== Protein S100 (S100A4), Macaca mulatta ==

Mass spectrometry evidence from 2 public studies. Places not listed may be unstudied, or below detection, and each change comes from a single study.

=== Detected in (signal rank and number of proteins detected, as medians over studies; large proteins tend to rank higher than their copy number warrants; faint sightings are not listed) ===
  aortic arch  rank 61 of 4800 (1 study)
  femoral artery  rank 62 of 3500 (1 study)
  carotid artery  rank 83 of 4500 (1 study)
  skin of back  rank 110 of 5300 (1 study)
  facial skin  rank 120 of 3400 (1 study)
  femoral vein  rank 160 of 3300 (1 study)
  thyroid gland  rank 220 of 5000 (1 study)
  lung  rank 280 of 6200 (1 study)
  spleen  rank 320 of 6400 (1 study)
  fallopian tube  rank 550 of 6400 (1 study)
  cecum  rank 620 of 6500 (1 study)
  stomach  rank 640 of 6600 (1 study)
  thymus  rank 690 of 6800 (1 study)
  ileocecum  rank 720 of 5300 (1 study)
  uterus  rank 840 of 4800 (1 study)
  duodenum  rank 1100 of 5900 (1 study)
  skeletal muscle  rank 720 of 2000 (1 study)
  kidney  rank 1300 of 5900 (1 study)
  adrenal gland  rank 1600 of 7100 (1 study)
  ovary  rank 1200 of 4400 (1 study)
  heart  rank 1100 of 3300 (1 study)
  pancreas  rank 1500 of 5300 (1 study)
  pituitary gland  rank 1900 of 7200 (1 study)
  liver  rank 2800 of 4900 (1 study)

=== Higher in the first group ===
  albumin-depleted amniotic fluid from pregnant rhesus macaques; gestation day 110 vs day 85: 3× (n=7)
  albumin-depleted amniotic fluid from pregnant rhesus macaques; gestation day 135 vs day 85: 2.9× (n=7)
  ovary of female rhesus macaques; elderly (23-27 years) vs juvenile (3 years): 4.5× (n=4)